# Oryza sativa OsJ_16670, RCK N-terminal domain-containing protein

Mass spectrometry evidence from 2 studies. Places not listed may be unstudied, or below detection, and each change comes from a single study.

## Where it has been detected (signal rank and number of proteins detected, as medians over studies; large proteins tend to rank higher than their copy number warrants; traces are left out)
cultured cells: no. 900 of 1900 (1 study)
seed: no. 2100 of 6000 (1 study)

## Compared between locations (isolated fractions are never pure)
Oryza sativa | seed vs leaf | 3.5-fold lower (n=3)